# Equus caballus PCYT2 (phosphate cytidylyltransferase 2, ethanolamine) [ENSECAP00000003764]

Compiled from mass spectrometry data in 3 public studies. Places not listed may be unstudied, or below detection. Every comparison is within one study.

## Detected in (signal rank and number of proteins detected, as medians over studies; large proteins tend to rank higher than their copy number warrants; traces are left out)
right ventricle  #630 of 4600 (1 study)
left ventricle  #660 of 3600 (2 studies, 560 to 760)
left atrium  #770 of 3100 (3 studies, 270 to 1100)
right atrium  #910 of 3900 (2 studies, 850 to 980)